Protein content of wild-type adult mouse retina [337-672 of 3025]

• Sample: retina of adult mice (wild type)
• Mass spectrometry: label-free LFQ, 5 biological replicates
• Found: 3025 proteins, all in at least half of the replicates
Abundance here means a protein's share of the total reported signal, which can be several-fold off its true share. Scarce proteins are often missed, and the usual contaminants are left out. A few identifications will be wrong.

• Tln2, Talin-2  0.046%
• Sdha, Succinate dehydrogenase [ubiquinone] flavoprotein subunit, mitochondrial  0.046%
• Tceal5, Transcription elongation factor A protein-like 5  0.046%
• Gphn, Gephyrin  0.046%
• Thy1, Thy-1 membrane glycoprotein  0.046%
• Hk2, Hexokinase-2  0.045%
• Gdi2, Rab GDP dissociation inhibitor beta  0.045%
• Pcbp2, Poly(rC)-binding protein 2  0.045%
• Napb, Beta-soluble NSF attachment protein  0.044%
• Eef1g, Elongation factor 1-gamma  0.044%
• Pcp4, Calmodulin regulator protein PCP4  0.044%
• Cyc1, Cytochrome c1, heme protein, mitochondrial  0.044%
• Dhx9, ATP-dependent RNA helicase A  0.044%
• Ndufv1, NADH dehydrogenase [ubiquinone] flavoprotein 1, mitochondrial  0.044%
• Fkbp4, Peptidyl-prolyl cis-trans isomerase FKBP4  0.044%
• Cirbp, Cold-inducible RNA-binding protein  0.044%
• Etfa, Electron transfer flavoprotein subunit alpha, mitochondrial  0.044%
• Atp6v1d, V-type proton ATPase subunit D  0.043%
• Dlg2, Disks large homolog 2  0.043%
• Rpl13, Large ribosomal subunit protein eL13  0.043%
• Eif5a, Eukaryotic translation initiation factor 5A-1  0.043%
• Rbm14, RNA-binding protein 14  0.043%
• Ctsd, Cathepsin D  0.043%
• Actr1a, Alpha-centractin  0.043%
• Tnr, Tenascin-R  0.042%
• Dpysl5, Dihydropyrimidinase-related protein 5  0.042%
• Ube2n, Ubiquitin-conjugating enzyme E2 N  0.042%
• Ganab, Neutral alpha-glucosidase AB  0.042%
• Rps8, Small ribosomal subunit protein eS8  0.041%
• Cbx3, Chromobox protein homolog 3  0.041%
• Qdpr, Dihydropteridine reductase  0.041%
• Acin1, Apoptotic chromatin condensation inducer in the nucleus  0.041%
• Ap2b1, AP-2 complex subunit beta  0.041%
• Mtco2, Cytochrome c oxidase subunit 2  0.041%
• Pafah1b2, Platelet-activating factor acetylhydrolase IB subunit alpha2  0.041%
• Hprt1, Hypoxanthine-guanine phosphoribosyltransferase  0.04%
• Myo5a, Unconventional myosin-Va  0.04%
• Cap1, Adenylyl cyclase-associated protein 1  0.039%
• Aars1, Alanine--tRNA ligase, cytoplasmic  0.039%
• Nap1l1, Nucleosome assembly protein 1-like 1  0.039%
• Gucy2e, Retinal guanylyl cyclase 1  0.039%
• Clta, Clathrin light chain A  0.039%
• Phb2, Prohibitin-2  0.039%
• Syncrip, Heterogeneous nuclear ribonucleoprotein Q  0.038%
• Psma7, Proteasome subunit alpha type-7  0.038%
• Top2b, DNA topoisomerase 2-beta  0.038%
• Usp5, Ubiquitin carboxyl-terminal hydrolase 5  0.038%
• Msi1, RNA-binding protein Musashi homolog 1  0.038%
• Slc2a1, Solute carrier family 2, facilitated glucose transporter member 1  0.038%
• Atp5mg, ATP synthase F(0) complex subunit g, mitochondrial  0.038%
• Hnrnpul2, Heterogeneous nuclear ribonucleoprotein U-like protein 2  0.038%
• Serpinh1, Serpin H1  0.037%
• Eif4a3, Eukaryotic initiation factor 4A-III  0.037%
• Atp5mf, ATP synthase F(0) complex subunit f, mitochondrial  0.037%
• Pfkm, ATP-dependent 6-phosphofructokinase, muscle type  0.037%
• Sf1, Splicing factor 1  0.037%
• Slc6a11, Sodium- and chloride-dependent GABA transporter 3  0.037%
• Anxa1, Annexin A1  0.037%
• St13, Hsc70-interacting protein  0.037%
• Pfn1, Profilin-1  0.037%
• Nsfl1c, NSFL1 cofactor p47  0.037%
• Dnm3, Dynamin-3  0.037%
• Arhgdia, Rho GDP-dissociation inhibitor 1  0.037%
• Rpl7a, Large ribosomal subunit protein eL8  0.037%
• Fasn, Fatty acid synthase  0.037%
• Tsnax, Translin-associated protein X  0.036%
• Atp5me, ATP synthase F(0) complex subunit e, mitochondrial  0.036%
• Uba2, SUMO-activating enzyme subunit 2  0.036%
• Faim, Fas apoptotic inhibitory molecule 1  0.036%
• Slmap, Sarcolemmal membrane-associated protein  0.036%
• Rpl17, Large ribosomal subunit protein uL22  0.036%
• Nrcam, Neuronal cell adhesion molecule  0.036%
• Vdac3, Non-selective voltage-gated ion channel VDAC3  0.036%
• Sub1, Activated RNA polymerase II transcriptional coactivator p15  0.036%
• Slc32a1, Vesicular inhibitory amino acid transporter  0.036%
• Cstb, Cystatin-B  0.036%
• Msn, Moesin  0.035%
• Atp5f1d, ATP synthase F(1) complex subunit delta, mitochondrial  0.035%
• Fubp1, Far upstream element-binding protein 1  0.035%
• Cp, Ceruloplasmin  0.035%
• Rplp0, Large ribosomal subunit protein uL10  0.035%
• Mapre3, Microtubule-associated protein RP/EB family member 3  0.034%
• Pcp2, Purkinje cell protein 2  0.034%
• Nfasc, Neurofascin  0.034%
• Ndufa8, NADH dehydrogenase [ubiquinone] 1 alpha subcomplex subunit 8  0.034%
• Pgd, 6-phosphogluconate dehydrogenase, decarboxylating  0.034%
• Pde6g, Retinal rod rhodopsin-sensitive cGMP 3',5'-cyclic phosphodiesterase subunit gamma  0.034%
• Pa2g4, Proliferation-associated protein 2G4  0.034%
• Api5, Apoptosis inhibitor 5  0.034%
• Psma1, Proteasome subunit alpha type-1  0.033%
• Ap2m1, AP-2 complex subunit mu  0.033%
• Thrap3, Thyroid hormone receptor-associated protein 3  0.033%
• Snrpd2, Small nuclear ribonucleoprotein Sm D2  0.033%
• Pdhb, Pyruvate dehydrogenase E1 component subunit beta, mitochondrial  0.033%
• Pfn2, Profilin-2  0.033%
• Vapa, Vesicle-associated membrane protein-associated protein A  0.033%
• Ndufa4, Cytochrome c oxidase subunit NDUFA4  0.033%
• Slc25a22, Mitochondrial glutamate carrier 1  0.033%
• Smc1a, Structural maintenance of chromosomes protein 1A  0.033%
• Adh5, Alcohol dehydrogenase class-3  0.033%
• Atp2a2, Sarcoplasmic/endoplasmic reticulum calcium ATPase 2  0.033%
• Tulp1, Tubby-related protein 1  0.033%
• Ogdh, 2-oxoglutarate dehydrogenase complex component E1  0.033%
• Slc1a3, Excitatory amino acid transporter 1  0.033%
• Pdha1, Pyruvate dehydrogenase E1 component subunit alpha, somatic form, mitochondrial  0.032%
• Rph3a, Rabphilin-3A  0.032%
• Septin5, Septin-5  0.032%
• Raly, RNA-binding protein Raly  0.032%
• Scrn1, Secernin-1  0.032%
• Smc3, Structural maintenance of chromosomes protein 3  0.032%
• Rplp1, Large ribosomal subunit protein P1  0.032%
• Ewsr1, RNA-binding protein EWS  0.032%
• Sf3b1, Splicing factor 3B subunit 1  0.032%
• Dync1li1, Cytoplasmic dynein 1 light intermediate chain 1  0.032%
• Macf1, Microtubule-actin cross-linking factor 1, isoforms 1/2/3/4  0.032%
• Sucla2, Succinate--CoA ligase [ADP-forming] subunit beta, mitochondrial  0.032%
• C2cd2l, Phospholipid transfer protein C2CD2L  0.032%
• Arf1/Arf3, ADP-ribosylation factor 1  0.032%
• Nptn, Neuroplastin  0.032%
• Khdrbs1, KH domain-containing, RNA-binding, signal transduction-associated protein 1  0.031%
• Sfxn3, Sideroflexin-3  0.031%
• Ap1b1, AP-1 complex subunit beta-1  0.031%
• Sarnp, SAP domain-containing ribonucleoprotein  0.031%
• Prkar2a, cAMP-dependent protein kinase type II-alpha regulatory subunit  0.031%
• Glod4, Glyoxalase domain-containing protein 4  0.031%
• Ap2a1, AP-2 complex subunit alpha-1  0.031%
• Napg, Gamma-soluble NSF attachment protein  0.031%
• Uqcrb, Cytochrome b-c1 complex subunit 7  0.031%
• Rab14, Ras-related protein Rab-14  0.031%
• Rps11, Small ribosomal subunit protein uS17  0.031%
• Bsn, Protein bassoon  0.031%
• Rpl3, Large ribosomal subunit protein uL3  0.031%
• Srsf4, Serine/arginine-rich splicing factor 4  0.031%
• Ppp1r7, Protein phosphatase 1 regulatory subunit 7  0.031%
• G3bp2, Ras GTPase-activating protein-binding protein 2  0.03%
• Rpl27, Large ribosomal subunit protein eL27  0.03%
• Pcmt1, Protein-L-isoaspartate(D-aspartate) O-methyltransferase  0.03%
• Fscn1, Fascin  0.03%
• Pde6b, Rod cGMP-specific 3',5'-cyclic phosphodiesterase subunit beta  0.03%
• Capzb, F-actin-capping protein subunit beta  0.03%
• Rpl18, Large ribosomal subunit protein eL18  0.03%
• Snrnp70, U1 small nuclear ribonucleoprotein 70 kDa  0.03%
• Slc25a11, Mitochondrial 2-oxoglutarate/malate carrier protein  0.03%
• Ndufa9, NADH dehydrogenase [ubiquinone] 1 alpha subcomplex subunit 9, mitochondrial  0.03%
• Rps15, Small ribosomal subunit protein uS19  0.03%
• Rpl8, Large ribosomal subunit protein uL2  0.03%
• Tcea1, Transcription elongation factor A protein 1  0.03%
• Rbbp4, Histone-binding protein RBBP4  0.03%
• Chd4, Chromodomain-helicase-DNA-binding protein 4  0.029%
• Erh, Enhancer of rudimentary homolog  0.029%
• Luc7l2, Putative RNA-binding protein Luc7-like 2  0.029%
• Lasp1, LIM and SH3 domain protein 1  0.029%
• Idh3g, Isocitrate dehydrogenase [NAD] subunit gamma 1, mitochondrial  0.029%
• Rpl14, Large ribosomal subunit protein eL14  0.029%
• Pdxp, Chronophin  0.029%
• Sf3a1, Splicing factor 3A subunit 1  0.028%
• Tomm70, Mitochondrial import receptor subunit TOM70  0.028%
• Ass1, Argininosuccinate synthase  0.028%
• Ywhah, 14-3-3 protein eta  0.028%
• Rps19, Small ribosomal subunit protein eS19  0.028%
• Atp6v1g2, V-type proton ATPase subunit G 2  0.028%
• Myh9, Myosin-9  0.028%
• Hspa12a, Heat shock 70 kDa protein 12A  0.028%
• Hnrnph2, Heterogeneous nuclear ribonucleoprotein H2  0.028%
• Eif4b, Eukaryotic translation initiation factor 4B  0.028%
• Phb1, Prohibitin 1  0.028%
• Ndufv2, NADH dehydrogenase [ubiquinone] flavoprotein 2, mitochondrial  0.028%
• Snrpb/Snrpn, Small nuclear ribonucleoprotein-associated protein B  0.028%
• Acot7, Cytosolic acyl coenzyme A thioester hydrolase  0.028%
• Septin11, Septin-11  0.028%
• Aldh5a1, Succinate-semialdehyde dehydrogenase, mitochondrial  0.028%
• Cltb, Clathrin light chain B  0.028%
• Abca4, Retinal-specific phospholipid-transporting ATPase ABCA4  0.027%
• Kiaa1671, Uncharacterized protein KIAA1671  0.027%, seen in 4 of 5
• Eef1b, Elongation factor 1-beta  0.027%
• Cmpk1, UMP-CMP kinase  0.027%
• Rpl5, Large ribosomal subunit protein uL18  0.027%
• Me1, NADP-dependent malic enzyme  0.027%
• Rac1, Ras-related C3 botulinum toxin substrate 1  0.027%
• Srsf2, Serine/arginine-rich splicing factor 2  0.027%
• Ptms, Parathymosin  0.027%
• Rps16, Small ribosomal subunit protein uS9  0.027%
• Rbm3, RNA-binding protein 3  0.027%
• Lta4h, Leukotriene A-4 hydrolase  0.027%
• Rpl23a, Large ribosomal subunit protein uL23  0.027%
• Snrpd1, Small nuclear ribonucleoprotein Sm D1  0.027%
• Rpl23, Large ribosomal subunit protein uL14  0.027%
• Dpy30, Protein dpy-30 homolog  0.027%
• Nedd8, Ubiquitin-like protein NEDD8  0.027%
• Rtn1, Reticulon-1  0.027%
• Oxr1, Oxidation resistance protein 1  0.027%
• Unc119, Protein unc-119 homolog A  0.027%
• Fbl, rRNA 2'-O-methyltransferase fibrillarin  0.027%
• Mgarp, Protein MGARP  0.026%
• Rpl10a, Large ribosomal subunit protein uL1  0.026%
• Aak1, AP2-associated protein kinase 1  0.026%
• Camk2b, Calcium/calmodulin-dependent protein kinase type II subunit beta  0.026%
• Tpr, Nucleoprotein TPR  0.026%
• Macroh2a2, Core histone macro-H2A.2  0.026%
• Rs1, Retinoschisin  0.026%
• Prkar1a, cAMP-dependent protein kinase type I-alpha regulatory subunit  0.026%
• Echs1, Enoyl-CoA hydratase, mitochondrial  0.026%
• Serbp1, SERPINE1 mRNA-binding protein 1  0.026%
• Igsf8, Immunoglobulin superfamily member 8  0.026%
• Cntn1, Contactin-1  0.026%
• Rps18, Small ribosomal subunit protein uS13  0.026%
• Capza2, F-actin-capping protein subunit alpha-2  0.026%
• Tmpo, Lamina-associated polypeptide 2, isoforms alpha/zeta  0.026%
• Prpf19, Pre-mRNA-processing factor 19  0.026%
• Sv2b, Synaptic vesicle glycoprotein 2B  0.026%
• Ybx3, Y-box-binding protein 3  0.026%
• Rab1a, Ras-related protein Rab-1A  0.026%
• Dlst, Dihydrolipoyllysine-residue succinyltransferase component of 2-oxoglutarate dehydrogenase complex, mitochondrial  0.026%
• Ndufs6, NADH dehydrogenase [ubiquinone] iron-sulfur protein 6, mitochondrial  0.026%
• Hcfc1, Host cell factor 1  0.026%
• Sae1, SUMO-activating enzyme subunit 1  0.026%
• Rps17, Small ribosomal subunit protein eS17  0.026%
• Ap2a2, AP-2 complex subunit alpha-2  0.026%
• Impa1, Inositol monophosphatase 1  0.026%
• Dnajc8, DnaJ homolog subfamily C member 8  0.026%
• G6pdx, Glucose-6-phosphate 1-dehydrogenase X  0.026%
• Rufy3, Protein RUFY3  0.025%
• Rps6, Small ribosomal subunit protein eS6  0.025%
• Rhoa, Transforming protein RhoA  0.025%
• Asrgl1, Isoaspartyl peptidase/L-asparaginase  0.025%
• Rpl21, Large ribosomal subunit protein eL21  0.025%
• Ctnna1, Catenin alpha-1  0.025%
• Dlg4, Disks large homolog 4  0.025%
• Rbm39, RNA-binding protein 39  0.025%
• Rps2, Small ribosomal subunit protein uS5  0.025%
• Pspc1, Paraspeckle component 1  0.025%
• Snrpd3, Small nuclear ribonucleoprotein Sm D3  0.025%
• Ctnnb1, Catenin beta-1  0.025%
• Ube2l3, Ubiquitin-conjugating enzyme E2 L3  0.025%
• Ppid, Peptidyl-prolyl cis-trans isomerase D  0.025%
• Safb, Scaffold attachment factor B1  0.025%
• Tagln3, Transgelin-3  0.025%
• Pitpna, Phosphatidylinositol transfer protein alpha isoform  0.025%
• Dnpep, Aspartyl aminopeptidase  0.025%
• Sec22b, Vesicle-trafficking protein SEC22b  0.025%
• Ndufs2, NADH dehydrogenase [ubiquinone] iron-sulfur protein 2, mitochondrial  0.025%
• Eif4a1, Eukaryotic initiation factor 4A-I  0.025%
• Ina, Alpha-internexin  0.025%
• Cops4, COP9 signalosome complex subunit 4  0.025%
• Auh, Methylglutaconyl-CoA hydratase, mitochondrial  0.025%
• Etfb, Electron transfer flavoprotein subunit beta  0.024%
• Scamp1, Secretory carrier-associated membrane protein 1  0.024%
• Acaa2, 3-ketoacyl-CoA thiolase, mitochondrial  0.024%
• Rpl15, Large ribosomal subunit protein eL15  0.024%
• Gstm1, Glutathione S-transferase Mu 1  0.024%
• Eif4h, Eukaryotic translation initiation factor 4H  0.024%
• Oxct1, Succinyl-CoA:3-ketoacid coenzyme A transferase 1, mitochondrial  0.024%
• Smarcc2, SWI/SNF complex subunit SMARCC2  0.024%
• Bloc1s5, Biogenesis of lysosome-related organelles complex 1 subunit 5  0.024%
• Cplx2, Complexin-2  0.024%
• Msi2, RNA-binding protein Musashi homolog 2  0.024%
• Rpl9, Large ribosomal subunit protein uL6  0.024%
• Opa1, Dynamin-like GTPase OPA1, mitochondrial  0.024%
• Fth1, Ferritin heavy chain  0.024%
• Ndufa5, NADH dehydrogenase [ubiquinone] 1 alpha subcomplex subunit 5  0.024%
• Rps13, Small ribosomal subunit protein uS15  0.024%
• Gpm6a, Neuronal membrane glycoprotein M6-a  0.024%
• Ndrg1, Protein NDRG1  0.024%
• Rpl12, Large ribosomal subunit protein uL11  0.024%
• Sdhb, Succinate dehydrogenase [ubiquinone] iron-sulfur subunit, mitochondrial  0.024%
• Ppib, Peptidyl-prolyl cis-trans isomerase B  0.024%
• Oat, Ornithine aminotransferase, mitochondrial  0.024%
• Uso1, General vesicular transport factor p115  0.024%
• Cox7a2, Cytochrome c oxidase subunit 7A2, mitochondrial  0.024%
• Top1, DNA topoisomerase 1  0.024%
• Eprs1, Bifunctional glutamate/proline--tRNA ligase  0.023%
• Gtf2i, General transcription factor II-I  0.023%
• Plec, Plectin  0.023%
• Ahcyl1, S-adenosylhomocysteine hydrolase-like protein 1  0.023%
• Hnrnpdl, Heterogeneous nuclear ribonucleoprotein D-like  0.023%
• Pygm, Glycogen phosphorylase, muscle form  0.023%
• Lsamp, Limbic system-associated membrane protein  0.023%
• Septin8, Septin-8  0.023%
• Nudc, Nuclear migration protein nudC  0.023%
• Kif5b, Kinesin-1 heavy chain  0.023%
• Csnk2a1, Casein kinase II subunit alpha  0.023%
• Rpn1, Dolichyl-diphosphooligosaccharide--protein glycosyltransferase subunit 1  0.023%
• Hyou1, Hypoxia up-regulated protein 1  0.023%
• Psma2, Proteasome subunit alpha type-2  0.023%
• Tjp1, Tight junction protein 1  0.023%
• Sncg, Gamma-synuclein  0.023%
• Ndufa12, NADH dehydrogenase [ubiquinone] 1 alpha subcomplex subunit 12  0.023%
• Fkbp3, Peptidyl-prolyl cis-trans isomerase FKBP3  0.023%
• Pacsin2, Protein kinase C and casein kinase substrate in neurons protein 2  0.023%
• Adsl, Adenylosuccinate lyase  0.023%
• Rpl26, Large ribosomal subunit protein uL24  0.023%
• Tppp, Tubulin polymerization-promoting protein  0.023%
• Gnb5, Guanine nucleotide-binding protein subunit beta-5  0.023%
• Yars1, Tyrosine--tRNA ligase, cytoplasmic  0.023%
• Cbx1, Chromobox protein homolog 1  0.023%
• Coro1c, Coronin-1C  0.023%
• Eftud2, 116 kDa U5 small nuclear ribonucleoprotein component  0.023%
• Srrm2, Serine/arginine repetitive matrix protein 2  0.023%
• Rps20, Small ribosomal subunit protein uS10  0.022%
• Rab2a, Ras-related protein Rab-2A  0.022%
• Ccar2, Cell cycle and apoptosis regulator protein 2  0.022%
• Ndufa10, NADH dehydrogenase [ubiquinone] 1 alpha subcomplex subunit 10, mitochondrial  0.022%
• Pdia4, Protein disulfide-isomerase A4  0.022%
• Pak2, Serine/threonine-protein kinase PAK 2  0.022%
• Znf385a, Zinc finger protein 385A  0.022%
• Rps25, Small ribosomal subunit protein eS25  0.022%
• Sptb, Spectrin beta chain, erythrocytic  0.022%
• Hdhd2, Haloacid dehalogenase-like hydrolase domain-containing protein 2  0.022%
• Acadm, Medium-chain specific acyl-CoA dehydrogenase, mitochondrial  0.022%
• Fkbp1a, Peptidyl-prolyl cis-trans isomerase FKBP1A  0.022%
• Akr1b1, Aldo-keto reductase family 1 member B1  0.022%
• Ddx3x/D1Pas1, ATP-dependent RNA helicase DDX3X  0.022%
• Psmc4, 26S proteasome regulatory subunit 6B  0.022%
• Ndufb10, NADH dehydrogenase [ubiquinone] 1 beta subcomplex subunit 10  0.022%
• Tmod2, Tropomodulin-2  0.022%
• Hdlbp, Vigilin  0.021%
• Slc6a1, Sodium- and chloride-dependent GABA transporter 1  0.021%
• Cnn3, Calponin-3  0.021%
• Rab6b, Ras-related protein Rab-6B  0.021%
• Pgls, 6-phosphogluconolactonase  0.021%
• Eif1, Eukaryotic translation initiation factor 1  0.021%
• Ptges3, Prostaglandin E synthase 3  0.021%
• Sfxn5, Sideroflexin-5  0.021%
• Akr1a1, Aldo-keto reductase family 1 member A1  0.021%
• Kpnb1, Importin subunit beta-1  0.021%
• Mtpn, Myotrophin  0.021%
• Dynlrb1, Dynein light chain roadblock-type 1  0.021%
• Cotl1, Coactosin-like protein  0.021%
• Eps8, Epidermal growth factor receptor kinase substrate 8  0.021%
• Ppa2, Inorganic pyrophosphatase 2, mitochondrial  0.021%
• Ckap4, Cytoskeleton-associated protein 4  0.021%
• Bpnt1, 3'(2'),5'-bisphosphate nucleotidase 1  0.021%
• Psat1, Phosphoserine aminotransferase  0.021%
• Aqp4, Aquaporin-4  0.021%
• Psma5, Proteasome subunit alpha type-5  0.021%
• Ndufa6, NADH dehydrogenase [ubiquinone] 1 alpha subcomplex subunit 6  0.021%